== LDHA L-lactate dehydrogenase A chain in Oryctolagus cuniculus ==

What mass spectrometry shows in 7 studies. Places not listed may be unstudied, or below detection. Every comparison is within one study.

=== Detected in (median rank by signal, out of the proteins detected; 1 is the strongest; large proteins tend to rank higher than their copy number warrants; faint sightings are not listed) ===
* liver | no. 22 of 800 (3 studies, 22 to 31)
* liver (Oryctolagus cuniculus with Rabbit haemorrhagic disease virus) | no. 60 of 1200 (1 study)
* adipose-derived mesenchymal stem cells | no. 150 of 1800 (1 study)
* heart left ventricle | no. 690 of 4300 (1 study)

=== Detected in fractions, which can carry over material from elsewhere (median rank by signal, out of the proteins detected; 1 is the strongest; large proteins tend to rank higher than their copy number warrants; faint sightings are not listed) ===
* brain, extracellular vesicles | no. 57 of 1600 (1 study)
* sperm, membranes | no. 180 of 680 (1 study)